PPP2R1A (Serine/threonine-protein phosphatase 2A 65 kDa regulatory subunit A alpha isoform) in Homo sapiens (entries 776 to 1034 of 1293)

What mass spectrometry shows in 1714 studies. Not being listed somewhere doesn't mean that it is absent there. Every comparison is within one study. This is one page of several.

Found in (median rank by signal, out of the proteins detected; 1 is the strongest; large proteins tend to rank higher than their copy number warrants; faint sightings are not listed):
• colorectal adenoma	#670 of 5200 (2 studies, 610 to 740)
• 3D intestinal model (Homo sapiens with Entamoeba histolytica)	#330 of 1200 (1 study)
• articular chondrocytes	#600 of 4000 (2 studies, 450 to 740)
• medial ganglionic eminence	#260 of 760 (1 study)
• HEK293T cells (Homo sapiens with Human immunodeficiency virus 2)	#270 of 820 (1 study)
• lateral ganglionic eminence	#260 of 770 (1 study)
• infected red blood cells (Plasmodium falciparum with Homo sapiens)	#410 of 1900 (1 study)
• sperm	#480 of 2600 (9 studies, middle half 220 to 840)
• liver spheroids	#580 of 3700 (2 studies, 480 to 680)
• brain parenchyma	#230 of 570 (1 study)
• LN-18 cells	#460 of 2300 (1 study)
• ReN-derived astrocytes	#470 of 2300 (1 study)
• urothelial tumoroids	#600 of 3800 (1 study)
• neuroblastoma cells	#390 of 1600 (3 studies, 72 to 510)
• carotid atherosclerotic plaque	#540 of 3000 (2 studies, 240 to 840)
• 3D intestinal model	#320 of 1100 (1 study)
• epidermal keratinocytes	#530 of 2900 (3 studies, 270 to 1300)
• oral squamous cell carcinoma	#660 of 4600 (1 study)
• femoral artery	#600 of 3600 (1 study)
• QH cells	#590 of 3500 (1 study)
• MDA-MB-231-LM2 cells	#740 of 5600 (1 study)
• HEK293T cells (Homo sapiens with Human immunodeficiency virus 1)	#280 of 800 (1 study)
• sonicate fluid	#430 of 1900 (2 studies, 400 to 460)
• OMM2.3 cells	#580 of 3300 (1 study)
• liver metastasis	#850 of 7000 (1 study)
• breast	#480 of 2300 (6 studies, 310 to 590)
• lens	#300 of 880 (2 studies, 260 to 350)
• testicular peritubular cells	#520 of 2600 (2 studies, 390 to 640)
• kidney cortex	#570 of 3100 (3 studies, 390 to 650)
• H292 cells	#420 of 1700 (1 study)
• choroid plexus organoids	#820 of 6300 (1 study)
• leukocytes	#310 of 880 (1 study)
• small airway	#530 of 2600 (1 study)
• gingival fibroblasts (Homo sapiens with Human alphaherpesvirus 1)	#760 of 5200 (1 study)
• kidney tubules	#740 of 5000 (1 study)
• BT12 cells	#510 of 2400 (1 study)
• Huh7 cells (Homo sapiens with Dengue virus)	#450 of 1800 (1 study)
• iPSC-derived skeletal muscle cells	#360 of 1200 (1 study)
• myocardium	#570 of 2800 (1 study)
• right atrial appendage	#670 of 3900 (1 study)
• gastric tumor tissue immune cells	#430 of 1600 (1 study)
• MKN45 cells	#530 of 2400 (1 study)
• bone marrow	#670 of 3800 (2 studies, 430 to 900)
• CuFi-5 cells	#650 of 3700 (1 study)
• fibroblastic foci	#480 of 2000 (2 studies, 480 to 490)
• aortic valve	#670 of 3800 (1 study)
• dermal interstitial fluid	#390 of 1300 (1 study)
• sputum	#510 of 2200 (2 studies, 440 to 590)
• pancreatic tumor epithelium	#620 of 3200 (1 study)
• nasal secretions	#410 of 1400 (1 study)
• hepatocyte spheroids	#620 of 3200 (3 studies, 620 to 700)
• HepaRG cells	#520 of 2200 (3 studies, 280 to 540)
• gingival crevicular fluid (Homo sapiens with microbial community)	#550 of 2500 (1 study)
• valve interstitial cells	#980 of 7600 (1 study)
• upper respiratory tract swabs (Homo sapiens with Severe acute respiratory syndrome coronavirus 2)	#390 of 1200 (1 study)
• lymph node	#510 of 2000 (1 study)
• tonsil	#680 of 3600 (2 studies, 650 to 710)
• liver	#770 of 4700 (21 studies, middle half 500 to 890)
• B cells	#620 of 2900 (3 studies, 450 to 1300)
• AMO-1 cells	#720 of 3900 (2 studies, 550 to 880)
• meninges	#600 of 2800 (2 studies, 360 to 850)
• gingiva	#440 of 1400 (1 study)
• HD-MB03 cells	#760 of 4300 (2 studies, 700 to 820)
• primary hepatocytes	#810 of 4900 (3 studies, 640 to 860)
• intestine	#560 of 2400 (2 studies, 350 to 780)
• hepatocytes	#700 of 3500 (7 studies, 580 to 1200)
• BPH1 cells	#470 of 1600 (1 study)
• spleen	#670 of 3200 (1 study)
• thyroid	#520 of 1900 (3 studies, 500 to 540)
• epiretinal membrane	#400 of 1200 (1 study)
• olfactory mucosa	#690 of 3300 (1 study)
• bile duct	#810 of 4600 (1 study)
• Huh7 cells (Homo sapiens with MERS coronavirus)	#990 of 6900 (1 study)
• placenta	#480 of 1600 (3 studies, 220 to 540)
• lung alveoli	#490 of 1700 (1 study)
• differentiated neurons	#680 of 3200 (1 study)
• epithelium overlying fibroblastic foci	#610 of 2500 (1 study)
• skull bone marrow	#810 of 4300 (1 study)
• gastric tumor stroma	#490 of 1500 (1 study)
• metastatic tumor	#560 of 2100 (1 study)
• gastric tumor tissue	#480 of 1500 (1 study)
• appendix	#560 of 2000 (1 study)
• proximal colon	#500 of 1600 (1 study)
• 1411H cells	#580 of 2100 (1 study)
• pelvis	#940 of 5400 (1 study)
• distal colon	#500 of 1600 (1 study)
• oral squamous cell carcinoma tissue	#530 of 1700 (1 study)
• proximal tubular epithelial cells	#1000 of 6400 (1 study)
• PANC-1 and stellate cell co-culture	#620 of 2200 (1 study)
• 3D bone model	#770 of 3300 (1 study)
• terminal ileum	#520 of 1500 (1 study)
• VL-17A cells	#1000 of 6100 (1 study)
• cerebral arteries	#280 of 430 (1 study)
• HCC38 cells	#420 of 960 (1 study)
• lymph node perfusate	#520 of 1500 (1 study)
• mature scar	#510 of 1400 (1 study)
• follicular fluid	#430 of 980 (1 study)
• OSU-CLL cells	#400 of 840 (1 study)
• vertebra bone marrow	#1000 of 5400 (1 study)
• bronchoalveolar lavage fluid	#600 of 1800 (5 studies, 440 to 1100)
• vertebra	#1100 of 5700 (1 study)
• melanoma tumor	#740 of 2700 (1 study)
• semen	#500 of 1300 (2 studies, 360 to 640)
• pelvis bone marrow	#1100 of 5500 (1 study)
• tear fluid and conjunctival cells	#470 of 1100 (1 study)
• stratum corneum	#850 of 3500 (1 study)
• pancreatic tumor stroma	#630 of 1900 (1 study)
• intervertebral disc (Homo sapiens with Mycobacterium tuberculosis)	#540 of 1400 (1 study)
• cartilage	#360 of 620 (1 study)
• SCC-25 cells	#830 of 3300 (1 study)
• dental pulp	#430 of 870 (1 study)
• drain fluid	#560 of 1500 (1 study)
• duodenum	#570 of 1500 (1 study)
• ileal surface epithelium	#480 of 1100 (1 study)
• rectal cancer	#960 of 4000 (1 study)
• alveoli	#570 of 1400 (1 study)
• NUGC-4 cells	#740 of 2300 (1 study)
• exocrine pancreas	#1200 of 5800 (2 studies, 870 to 1500)
• lung airway cells	#600 of 1500 (1 study)
• thrombus	#650 of 1800 (2 studies, 550 to 760)
• HSC-6 cells	#890 of 3200 (1 study)
• saliva	#360 of 520 (3 studies, 290 to 620)
• amniotic fluid cells	#740 of 2200 (2 studies, 420 to 1100)
• RT-112 cells	#810 of 2600 (2 studies, 210 to 1400)
• inner limiting membrane	#420 of 670 (1 study)
• trigeminal ganglion	#770 of 2300 (1 study)
• saliva (microbial community with Homo sapiens)	#540 of 1100 (1 study)
• sweat	#500 of 920 (2 studies, 490 to 510)
• outer annulus fibrosus	#650 of 1500 (1 study)
• fibroblasts (Homo sapiens with Human betaherpesvirus 5)	#1400 of 6900 (1 study)
• nucleus pulposus	#490 of 830 (1 study)
• skull	#1100 of 4200 (2 studies, 1100 to 1200)
• bronchoalveolar lavage fluid (Homo sapiens with Severe acute respiratory syndrome coronavirus 2)	#470 of 720 (1 study)
• intracellular in epithelial cells (Pseudomonas aeruginosa with Homo sapiens)	#1100 of 4200 (1 study)
• gingival epithelial cells	#640 of 1100 (1 study)
• dental plaque (microbial community with Homo sapiens)	#940 of 2500 (1 study)
• urine	#920 of 2300 (3 studies, 400 to 1600)
• intermediate monocytes	#1300 of 4100 (1 study)
• MCF7-TR cells	#700 of 1300 (1 study)
• surgical drain fluid	#810 of 1700 (1 study)
• chorionic villi	#690 of 1100 (2 studies, 380 to 1000)
• maternal-fetal contact region	#720 of 1200 (1 study)
• sural nerve	#630 of 920 (1 study)
• tubulointerstitium	#760 of 1300 (1 study)
• embryo	#750 of 1200 (1 study)
• prostate tumor orthograft (Homo sapiens with Mus musculus)	#1300 of 3000 (1 study)
• blood serum	#880 of 1300 (1 study)
• MDA-MB-435 cells	#1100 of 2000 (1 study)
• NCH82 cells	#1300 of 2600 (1 study)
• metastatic pancreatic ductal adenocarcinoma tumor	#2100 of 7000 (1 study)
• CHP-212 cells	#1200 of 1900 (1 study)

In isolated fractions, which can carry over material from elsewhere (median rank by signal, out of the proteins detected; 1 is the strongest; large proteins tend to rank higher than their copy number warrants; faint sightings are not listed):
• IMR-90 cells, insoluble fraction	#64 of 7300 (1 study)
• fetal cortex cerebroids, insoluble extracellular matrix fraction	#44 of 2500 (1 study)
• HEK293 cells, cytosol	#50 of 2200 (2 studies, 28 to 71)
• Expi293F cells, extracellular vesicles	#97 of 2900 (1 study)
• iPSC-derived cortical neurons, insoluble fraction	#100 of 3200 (1 study)
• angular gyrus, Sarkosyl-soluble fraction	#130 of 4000 (1 study)
• C91/PL cells, virions (Homo sapiens with Human T-lymphotropic virus 1)	#100 of 2100 (1 study)
• frontal cortex, extracellular matrix	#70 of 900 (1 study)
• KE-37 cells, centrosomes	#130 of 3000 (1 study)
• fibroblasts, cytosol	#180 of 6100 (1 study)
• LNCaP cells, extracellular vesicles	#150 of 3800 (1 study)
• LAPC-4 cells, extracellular vesicles	#190 of 5600 (1 study)
• HEK293 cells, soluble fraction	#160 of 4300 (1 study)
• 786-O cells, extracellular vesicles	#67 of 690 (1 study)
• fibroblasts, cytosol (Homo sapiens with Murine respirovirus)	#200 of 5900 (1 study)
• MHCC97L cells, extracellular vesicles	#98 of 1500 (1 study)
• MDA-MB-231 cells, sheddome supernatant	#120 of 2100 (1 study)
• naive pluripotent stem cells, chromatin	#210 of 5600 (1 study)
• HEK293T cells, gel filtration complex fractions	#110 of 1500 (1 study)
• HEK293F cells, cytoplasm	#220 of 5700 (1 study)
• C-33 A cells, cytoplasm	#140 of 2300 (1 study)
• HCT116 cells, cytoplasm	#160 of 3000 (2 studies, 130 to 190)
• MDA-MB-231 cells, cytosol	#190 of 4200 (1 study)
• IMR-90 cells, soluble fraction	#250 of 7100 (1 study)
• MIA PaCa-2 cells, soluble fraction	#130 of 2000 (1 study)
• subventricular zone, extracellular matrix	#80 of 700 (1 study)
• Ewing sarcoma xenograft tumors, plasma membrane (Homo sapiens with Mus musculus)	#130 of 1800 (1 study)
• MT-2 cells, extracellular vesicles (Homo sapiens with human T-lymphotropic virus 1)	#74 of 570 (1 study)
• MOLM-13 cells, mitochondria	#140 of 2100 (1 study)
• fetal cortex cerebroids, cellular CHAPS-soluble fraction	#160 of 2700 (1 study)
• HEK293 cells, culture medium	#160 of 2500 (1 study)
• primary NK cells, extracellular vesicles	#140 of 1700 (1 study)
• virions (Human betaherpesvirus 5 with Homo sapiens)	#160 of 2300 (2 studies, 140 to 170)
• brain microvascular endothelial cells, culture medium	#140 of 1700 (1 study)
• 16HBE14o- cells, microvesicles	#210 of 3800 (1 study)
• white matter, extracellular vesicles	#200 of 3500 (1 study)
• BLaER1 cells, chromatin	#240 of 4800 (1 study)
• DiFi cells, extracellular nanoparticles	#130 of 1300 (1 study)
• MHCCLM3 cells, extracellular vesicles	#140 of 1500 (1 study)
• NBL-S cells, plasma membrane	#260 of 4800 (1 study)
• MDA-MB-231 cells, exosomes	#85 of 530 (1 study)
• JEG-3 cells, extracellular vesicles (Homo sapiens with Zika virus)	#150 of 1600 (1 study)
• SUIT-2 cells, culture medium	#160 of 1900 (1 study)
• seminal plasma, extracellular vesicles	#180 of 2200 (1 study)
• P493-6 cells, membranes	#200 of 2700 (1 study)
• HIPEC cells, extracellular vesicles (Homo sapiens with Human betaherpesvirus 5)	#180 of 2300 (1 study)
• NCI-H358 cells in decellularized lung scaffold, extracellular matrix extract (Homo sapiens with Rattus norvegicus)	#210 of 3000 (1 study)
• HEK293F cells, cytosol	#210 of 2900 (1 study)
• engineered vascular tissue, soluble extract	#350 of 8100 (1 study)
• MIA PaCa-2 cells, membranes	#190 of 2300 (1 study)
• cerebral cortex, insoluble fraction	#140 of 1200 (1 study)
• HPDE cells, culture medium	#180 of 2000 (1 study)
• MEG-01 cells, secretome	#200 of 2300 (1 study)
• NB-EBC1 cells, plasma membrane	#290 of 5000 (1 study)
• MIA PaCa-2 cells, culture medium	#210 of 2600 (2 studies, 180 to 240)
• fibroblasts, virions (human cytomegalovirus with Homo sapiens)	#82 of 400 (1 study)
• Jurkat cells, extracellular vesicles	#230 of 3100 (2 studies, 180 to 280)
• 16HBE14o- cells, extracellular vesicles	#140 of 1200 (1 study)
• MOLM-14 cells, extracellular vesicles	#220 of 2800 (1 study)
• cerebral cortex, microvessels	#330 of 6100 (1 study)
• endothelial cells, soluble fraction	#97 of 530 (1 study)
• MDA-MB-231 cells, culture medium	#210 of 2300 (4 studies, 140 to 270)
• BEAS-2B cells, cytoplasm	#270 of 3800 (1 study)
• HIPEC cells, extracellular vesicles	#210 of 2200 (1 study)
• trophectoderm stem cells, extracellular vesicles	#210 of 2300 (1 study)
• breast adipose tissue, extracellular vesicles	#210 of 2300 (1 study)
• fetal cortex cerebroids, soluble ECM fraction	#240 of 2800 (1 study)
• brain white matter, myelin	#300 of 4600 (1 study)
• kidney tubulointerstitium, extracellular matrix-enriched fraction	#180 of 1500 (1 study)
• MDA-MB-231 cells, nucleus	#310 of 4600 (1 study)
• neutrophils, cytosol	#180 of 1500 (1 study)
• iPSC-derived astrocytes, extracellular vesicles	#280 of 3600 (1 study)
• iPSC-derived motor neurons, synaptosomes	#270 of 3300 (1 study)
• K562 cells, NP-40-soluble fraction	#340 of 5400 (1 study)
• kidney organoids, cellular fraction	#300 of 4100 (1 study)
• HUVEC, culture medium	#260 of 3100 (1 study)
• HEK293T cells, microsomes	#380 of 6400 (1 study)
• cerebral cortex, synaptoneurosomes	#350 of 5400 (1 study)
• angular gyrus, sarkosyl-insoluble fraction	#430 of 7500 (1 study)
• JEG-3 cells, extracellular vesicles	#200 of 1600 (1 study)
• HCT116 cells, membranes	#280 of 3100 (2 studies, 210 to 340)
• HEK293T cells, FUS droplets	#240 of 2400 (1 study)
• SK-N-BE(2)-C cells, plasma membrane	#350 of 4900 (1 study)
• RKO cells, culture medium	#240 of 2200 (1 study)
• iPSC-derived astrocytes, extracellular vesicles (Homo sapiens with JC polyomavirus)	#310 of 3600 (1 study)
• spinal cord, synaptoneurosomes	#390 of 5500 (1 study)
• HNSCC cell lines, culture medium	#290 of 3000 (1 study)
• SU-DHL-5 cells, chromatin	#310 of 3400 (1 study)
• lung cancer cell lines, culture medium	#340 of 4100 (1 study)
• LoVo cells, extracellular vesicles	#240 of 2000 (1 study)
• neuroblastoma xenograft, plasma membrane	#350 of 4300 (1 study)
• frontal cortex, high-speed pellet	#180 of 1100 (1 study)
• pancreatic cancer cell lines, nucleus	#280 of 2800 (1 study)
• parietal cortex, extracellular matrix	#130 of 590 (1 study)
• aorta, anion exchange early peak	#190 of 1200 (1 study)
• vascular smooth muscle cells, extracellular vesicles	#340 of 3900 (1 study)
• HCT116 cells, nucleus	#330 of 3500 (3 studies, 250 to 1000)
• 16HBE14o- cells, microvesicles (Homo sapiens with Mycobacteroides abscessus)	#370 of 4500 (1 study)
• pancreatic stellate cells, culture medium	#260 of 2100 (1 study)
• MCF10A cells, extracellular vesicles	#210 of 1300 (2 studies, 140 to 280)
• aorta, anion exchange late peak	#200 of 1200 (1 study)
• MIHA cells, extracellular vesicles	#240 of 1800 (1 study)
• retina, RIPA buffer extract	#390 of 4600 (1 study)
• HEK293T cells, culture medium	#230 of 1600 (1 study)
• H522 cells, culture medium	#210 of 1300 (1 study)
• PANC-1 cells, culture medium	#310 of 2800 (1 study)
• NCI-H2081 cells, culture medium	#220 of 1400 (1 study)
• H1975 cells, culture medium	#200 of 1200 (1 study)